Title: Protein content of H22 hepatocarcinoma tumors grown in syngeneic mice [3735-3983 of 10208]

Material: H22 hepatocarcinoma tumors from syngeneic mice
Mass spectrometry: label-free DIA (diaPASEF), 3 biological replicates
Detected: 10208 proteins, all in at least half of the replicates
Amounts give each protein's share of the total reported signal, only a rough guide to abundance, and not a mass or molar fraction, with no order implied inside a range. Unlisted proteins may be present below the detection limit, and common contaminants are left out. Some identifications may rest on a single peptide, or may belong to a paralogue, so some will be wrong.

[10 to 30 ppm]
symbol,accession,protein
Abcd3,P55096,ATP-binding cassette sub-family D member 3
Abhd14b,Q8VCR7,Putative protein-lysine deacylase ABHD14B
Abraxas2,Q3TCJ1,BRISC complex subunit Abraxas 2
Abt1,Q9QYL7,Activator of basal transcription 1
Acbd5,Q5XG73,Acyl-CoA-binding domain-containing protein 5
Acox1,Q9R0H0,Peroxisomal acyl-coenzyme A oxidase 1
Adprs,Q8CG72,ADP-ribosylhydrolase ARH3
Afg2a,Q3UMC0,ATPase family gene 2 protein homolog A
Ahcyl1,Q80SW1,S-adenosylhomocysteine hydrolase-like protein 1
Ahsa2,Q8N9S3,Activator of 90 kDa heat shock protein ATPase homolog 2
Alg12,Q8VDB2,"Dol-P-Man:Man(7)GlcNAc(2)-PP-Dol alpha-1,6-mannosyltransferase"
Alg2,Q9DBE8,"Alpha-1,3/1,6-mannosyltransferase ALG2"
Anapc1,P53995,Anaphase-promoting complex subunit 1
Anapc5,Q8BTZ4,Anaphase-promoting complex subunit 5
Ano10,Q8BH79,Anoctamin-10
Anxa8,O35640,Annexin A8
Ap1s2,Q9DB50,AP-1 complex subunit sigma-2
Apaf1,O88879,Apoptotic protease-activating factor 1
Arfgap2,Q99K28,ADP-ribosylation factor GTPase-activating protein 2
Arfgef1,G3X9K3,Brefeldin A-inhibited guanine nucleotide-exchange protein 1
Arhgap45,Q3TBD2,Rho GTPase-activating protein 45
Arid1a,A2BH40,AT-rich interactive domain-containing protein 1A
Armc8,Q9DBR3,Armadillo repeat-containing protein 8
Ash2l,Q91X20,Set1/Ash2 histone methyltransferase complex subunit ASH2
Atad2,Q8CDM1,ATPase family AAA domain-containing protein 2
Atp6ap2,Q9CYN9,Renin receptor
Atp6v0a2,P15920,V-type proton ATPase 116 kDa subunit a 2
Atp6v0c,P63082,V-type proton ATPase 16 kDa proteolipid subunit c
Bmp2k,Q91Z96,BMP-2-inducible protein kinase
Brat1,Q8C3R1,Integrator complex assembly factor BRAT1
Brcc3,P46737,Lys-63-specific deubiquitinase BRCC36
Bst1,Q64277,ADP-ribosyl cyclase/cyclic ADP-ribose hydrolase 2
C1qa,P98086,Complement C1q subcomponent subunit A
Cacna1s,Q02789,Voltage-dependent L-type calcium channel subunit alpha-1S
Cadm1,Q8R5M8,Cell adhesion molecule 1
Camk1d,Q8BW96,Calcium/calmodulin-dependent protein kinase type 1D
Casz1,Q9CWL2,Zinc finger protein castor homolog 1
Cavin3,Q91VJ2,Caveolae-associated protein 3
Cc2d1a,Q8K1A6,Coiled-coil and C2 domain-containing protein 1A
Ccdc51,Q3URS9,Mitochondrial potassium channel
Ccdc88a,Q5SNZ0,Girdin
Ccr1,P51675,C-C chemokine receptor type 1
Cd1d1,P11609,Antigen-presenting glycoprotein CD1d1
Cdca8,Q8BHX3,Borealin
Cdk5rap3,Q99LM2,CDK5 regulatory subunit-associated protein 3
Cdkal1,Q91WE6,Threonylcarbamoyladenosine tRNA methylthiotransferase
Cep55,Q8BT07,Centrosomal protein of 55 kDa
Cert1,Q9EQG9,Ceramide transfer protein
Cfl2,P45591,Cofilin-2
Chchd2,Q9D1L0,Coiled-coil-helix-coiled-coil-helix domain-containing protein 2
Cherp,Q8CGZ0,Calcium homeostasis endoplasmic reticulum protein
Chid1,Q922Q9,Chitinase domain-containing protein 1
Chmp7,Q8R1T1,Charged multivesicular body protein 7
Chtf18,Q8BIW9,Chromosome transmission fidelity protein 18 homolog
Ciao3,Q7TMW6,Cytosolic iron-sulfur assembly component 3
Cip2a,Q8BWY9,Protein CIP2A
Clp1,Q99LI9,Polyribonucleotide 5'-hydroxyl-kinase Clp1
Cnot2,Q8C5L3,CCR4-NOT transcription complex subunit 2
Cobll1,Q3UMF0,Cordon-bleu protein-like 1
Cog5,Q8C0L8,Conserved oligomeric Golgi complex subunit 5
Cog7,Q3UM29,Conserved oligomeric Golgi complex subunit 7
Col15a1,O35206,Collagen alpha-1(XV) chain
Commd8,Q9CZG3,COMM domain-containing protein 8
Cttnbp2nl,Q99LJ0,CTTNBP2 N-terminal-like protein
Cwc27,Q3TKY6,Spliceosome-associated protein CWC27 homolog
Daglb,Q91WC9,Diacylglycerol lipase-beta
Dcaf13,Q6PAC3,DDB1- and CUL4-associated factor 13
Dcaf7,P61963,DDB1- and CUL4-associated factor 7
Dck,P43346,Deoxycytidine kinase
Ddx11,Q6AXC6,ATP-dependent DNA helicase DDX11
Dgat1,Q9Z2A7,Diacylglycerol O-acyltransferase 1
Dhx30,Q99PU8,ATP-dependent RNA helicase DHX30
Dip2b,Q3UH60,Disco-interacting protein 2 homolog B
Dlgap5,Q8K4R9,Disks large-associated protein 5
Dnase1l1,Q9D7J6,Deoxyribonuclease-1-like 1
Dolpp1,Q9JMF7,Dolichyldiphosphatase 1
Dph2,Q9CR25,2-(3-amino-3-carboxypropyl)histidine synthase subunit 2
Dpp9,Q8BVG4,Dipeptidyl peptidase 9
Eif2ak2,Q03963,"Interferon-induced, double-stranded RNA-activated protein kinase"
Emc10,Q3TAS6,ER membrane protein complex subunit 10
Fhip2a,Q8CDM8,FHF complex subunit HOOK interacting protein 2A
Fkbp7,O54998,Peptidyl-prolyl cis-trans isomerase FKBP7
Fmnl1,Q9JL26,Formin-like protein 1
Fnbp1l,Q8K012,Formin-binding protein 1-like
Frmd8,Q3UFK8,FERM domain-containing protein 8
Gabpa,Q00422,GA-binding protein alpha chain
Gcdh,Q60759,"Glutaryl-CoA dehydrogenase, mitochondrial"
Gdpd1,Q9CRY7,Lysophospholipase D GDPD1
Gga2,Q6P5E6,ADP-ribosylation factor-binding protein GGA2
Glmn,Q8BZM1,Glomulin
Gltp,Q9JL62,Glycolipid transfer protein
Gmfb,Q9CQI3,Glia maturation factor beta
Gnl3,Q8CI11,Guanine nucleotide-binding protein-like 3
Gpalpp1,Q69ZC8,GPALPP motifs-containing protein 1
Gphn,Q8BUV3,Gephyrin
Gpr107,Q8BUV8,Protein GPR107
Gpt2,Q8BGT5,Alanine aminotransferase 2
Gpx8,Q9D7B7,Probable glutathione peroxidase 8
Grsf1,Q8C5Q4,G-rich sequence factor 1
Gtf2e1,Q9D0D5,General transcription factor IIE subunit 1
Hal,P35492,Histidine ammonia-lyase
Hbs1l,Q69ZS7,HBS1-like protein
Hcfc2,Q9D968,Host cell factor 2
Heatr5a,Q5PRF0,HEAT repeat-containing protein 5A
Ilvbl,Q8BU33,2-hydroxyacyl-CoA lyase 2
Imp3,Q921Y2,U3 small nucleolar ribonucleoprotein protein IMP3
Insr,P15208,Insulin receptor
Ints10,Q8K2A7,Integrator complex subunit 10
Iscu,Q9D7P6,Iron-sulfur cluster assembly enzyme ISCU
Itgb3,O54890,Integrin beta-3
Junb,P09450,Transcription factor JunB
Jund,P15066,Transcription factor JunD
Kif22,Q3V300,Kinesin-like protein KIF22
Lamb3,Q61087,Laminin subunit beta-3
Leo1,Q5XJE5,RNA polymerase-associated protein LEO1
Lgals8,Q9JL15,Galectin-8
Map2k2,Q63932,Dual specificity mitogen-activated protein kinase kinase 2
Mbd2,Q9Z2E1,Methyl-CpG-binding domain protein 2
Mbd3,Q9Z2D8,Methyl-CpG-binding domain protein 3
Mcts2,Q9CQ21,Malignant T-cell-amplified sequence 2
Med1,Q925J9,Mediator of RNA polymerase II transcription subunit 1
Med17,Q8VCD5,Mediator of RNA polymerase II transcription subunit 17
Mettl13,Q91YR5,eEF1A lysine and N-terminal methyltransferase
Mff,Q6PCP5,Mitochondrial fission factor
Mfn1,Q811U4,Mitofusin-1
Mmtag2,Q99LX5,Multiple myeloma tumor-associated protein 2 homolog
Mrpl20,Q9CQL4,Large ribosomal subunit protein bL20m
Mrpl44,Q9CY73,Large ribosomal subunit protein mL44
Mrpl48,Q8JZS9,Large ribosomal subunit protein mL48
Mrps30,Q9D0G0,Large ribosomal subunit protein mL65
Mtmr3,Q8K296,"Phosphatidylinositol-3,5-bisphosphate 3-phosphatase MTMR3"
Mtmr6,Q8VE11,"Phosphatidylinositol-3,5-bisphosphate 3-phosphatase MTMR6"
Mtnd4,P03911,NADH-ubiquinone oxidoreductase chain 4
Mtr,A6H5Y3,Methionine synthase
Myo9a,Q8C170,Unconventional myosin-IXa
Nagk,Q9QZ08,N-acetyl-D-glucosamine kinase
Nagpa,Q8BJ48,N-acetylglucosamine-1-phosphodiester alpha-N-acetylglucosaminidase
Napsa,O09043,Napsin-A
Ncam1,P13595,Neural cell adhesion molecule 1
Ncbp2,Q9CQ49,Nuclear cap-binding protein subunit 2
Nckap1l,Q8K1X4,Nck-associated protein 1-like
Ndufaf4,Q9D1H6,NADH dehydrogenase [ubiquinone] 1 alpha subcomplex assembly factor 4
Nectin2,P32507,Nectin-2
Nek9,Q8K1R7,Serine/threonine-protein kinase Nek9
Nelfe,P19426,Negative elongation factor E
Nfyc,P70353,Nuclear transcription factor Y subunit gamma
Nid2,O88322,Nidogen-2
Nmnat1,Q9EPA7,Nicotinamide/nicotinic acid mononucleotide adenylyltransferase 1
Nol12,Q8BG17,Nucleolar protein 12
Nol9,Q3TZX8,Polynucleotide 5'-hydroxyl-kinase NOL9
Nop53,Q8BK35,Ribosome biogenesis protein NOP53
Nt5dc3,Q3UHB1,5'-nucleotidase domain-containing protein 3
Ntan1,Q64311,Protein N-terminal asparagine amidohydrolase
Nubp2,Q9R061,Cytosolic Fe-S cluster assembly factor NUBP2
Ogn,Q62000,Mimecan
Olfm4,Q3UZZ4,Olfactomedin-4
Otulin,Q3UCV8,Ubiquitin thioesterase otulin
P01638,P01638,Ig kappa chain V-V region L6
P01660,P01660,Ig kappa chain V-III region PC 3741/TEPC 111
P01741,P01741,Ig heavy chain V region
P01787,P01787,Ig heavy chain V regions TEPC 15/S107/HPCM1/HPCM2/HPCM3
P3h2,Q8CG71,Prolyl 3-hydroxylase 2
Pacs1,Q8K212,Phosphofurin acidic cluster sorting protein 1
Pakap,O54931,PALM2-AKAP2 fusion protein
Parp2,O88554,Poly [ADP-ribose] polymerase 2
Parp4,E9PYK3,Protein mono-ADP-ribosyltransferase PARP4
Pde6d,O55057,"Retinal rod rhodopsin-sensitive cGMP 3',5'-cyclic phosphodiesterase subunit delta"
Pdlim2,Q8R1G6,PDZ and LIM domain protein 2
Pea15,Q62048,Astrocytic phosphoprotein PEA-15
Pglyrp2,Q8VCS0,N-acetylmuramoyl-L-alanine amidase
Pla2r1,Q62028,Secretory phospholipase A2 receptor
Polr1b,P70700,DNA-directed RNA polymerase I subunit RPA2
Polr1e,Q8K202,DNA-directed RNA polymerase I subunit RPA49
Polr3f,Q921X6,DNA-directed RNA polymerase III subunit RPC6
Pop7,Q9DCH2,Ribonuclease P protein subunit p20
Ppp4r3b,Q922R5,Serine/threonine-protein phosphatase 4 regulatory subunit 3B
Ptgs2,Q05769,Prostaglandin G/H synthase 2
Ptpn9,O35239,Tyrosine-protein phosphatase non-receptor type 9
Q3TQI7,Q3TQI7,Splicing factor C9orf78 homolog
Q6PIU9,Q6PIU9,Uncharacterized protein FLJ45252 homolog
Rad1,Q9QWZ1,Cell cycle checkpoint protein RAD1
Ralgapb,Q8BQZ4,Ral GTPase-activating protein subunit beta
Rbpms,Q9WVB0,RNA-binding protein with multiple splicing
Ric1,Q69ZJ7,Guanine nucleotide exchange factor subunit RIC1
Rilpl1,Q9JJC6,RILP-like protein 1
Rmc1,Q8VC42,Regulator of MON1-CCZ1 complex
Rnf121,Q8R1Z9,E3 ubiquitin ligase Rnf121
Rpia,P47968,Ribose-5-phosphate isomerase
Rpl32-ps,P17932,Putative large ribosomal subunit protein eL32'
Rpp38,Q80UU2,Ribonuclease P protein subunit p38
Rps19bp1,Q8C6B9,Active regulator of SIRT1
Rrp15,Q9CYX7,RRP15-like protein
Sco2,Q8VCL2,"Protein SCO2 homolog, mitochondrial"
Sdad1,Q80UZ2,Protein SDA1 homolog
Sdcbp,O08992,Syntenin-1
Sde2,Q8K1J5,Splicing regulator SDE2
Sdf2,Q9DCT5,Stromal cell-derived factor 2
Sec14l1,A8Y5H7,SEC14-like protein 1
Sigmar1,O55242,Sigma non-opioid intracellular receptor 1
Slc39a10,Q6P5F6,Zinc transporter ZIP10
Smad4,P97471,Mothers against decapentaplegic homolog 4
Smg5,Q6ZPY2,Nonsense-mediated mRNA decay factor SMG5
Snap29,Q9ERB0,Synaptosomal-associated protein 29
Spin1,Q61142,Spindlin-1
Spryd7,Q3TFQ1,SPRY domain-containing protein 7
Stk10,O55098,Serine/threonine-protein kinase 10
Sugp1,Q8CH02,SURP and G-patch domain-containing protein 1
Syf2,Q9D198,Pre-mRNA-splicing factor SYF2
Synj1,Q8CHC4,Synaptojanin-1
Tab1,Q8CF89,TGF-beta-activated kinase 1 and MAP3K7-binding protein 1
Taco1,Q8K0Z7,Translational activator of cytochrome c oxidase 1
Thoc5,Q8BKT7,THO complex subunit 5 homolog
Timeless,Q9R1X4,Protein timeless homolog
Timmdc1,Q8BUY5,"Complex I assembly factor TIMMDC1, mitochondrial"
Tmbim6,Q9D2C7,Bax inhibitor 1
Tmed1,Q3V009,Transmembrane emp24 domain-containing protein 1
Tom1l2,Q5SRX1,TOM1-like protein 2
Tor3a,Q9ER38,Torsin-3A
Tsc22d1,P62500,TSC22 domain family protein 1
Tspan14,Q8QZY6,Tetraspanin-14
Tspan31,Q9CQ88,Tetraspanin-31
Tspan8,Q8R3G9,Tetraspanin-8
Tsr2,Q8C8T8,Pre-rRNA-processing protein TSR2 homolog
Ttc27,Q8CD92,Tetratricopeptide repeat protein 27
Tyms,P07607,Thymidylate synthase
Ube2g2,P60605,Ubiquitin-conjugating enzyme E2 G2
Ube2q2,Q8K2Z8,Ubiquitin-conjugating enzyme E2 Q2
Ube3c,Q80U95,Ubiquitin-protein ligase E3C
Uprt,B1AVZ0,Uracil phosphoribosyltransferase homolog
Urb1,Q571H0,Nucleolar pre-ribosomal-associated protein 1
Usp24,B1AY13,Ubiquitin carboxyl-terminal hydrolase 24
Uxs1,Q91XL3,UDP-glucuronic acid decarboxylase 1
Vcpkmt,Q8C436,Protein N-lysine methyltransferase METTL21D
Vps16,Q920Q4,Vacuolar protein sorting-associated protein 16 homolog
Vps26c,O35075,Vacuolar protein sorting-associated protein 26C
Vps52,Q8C754,Vacuolar protein sorting-associated protein 52 homolog
Vrk2,Q8BN21,Serine/threonine-protein kinase VRK2
Washc2,Q6PGL7,WASH complex subunit 2
Wbp4,Q61048,WW domain-binding protein 4
Wdr33,Q8K4P0,pre-mRNA 3' end processing protein WDR33
Wdr4,Q9EP82,tRNA (guanine-N(7)-)-methyltransferase non-catalytic subunit WDR4
Xrcc1,Q60596,DNA repair protein XRCC1
Xrn1,P97789,5'-3' exoribonuclease 1
Zbtb11,G5E8B9,Zinc finger and BTB domain-containing protein 11
Zc3h13,E9Q784,Zinc finger CCCH domain-containing protein 13
Zfpl1,Q9DB43,Zinc finger protein-like 1
Znf330,Q922H9,Zinc finger protein 330
Znhit3,Q9CQK1,Zinc finger HIT domain-containing protein 3
Zxdc,Q8C8V1,Zinc finger protein ZXDC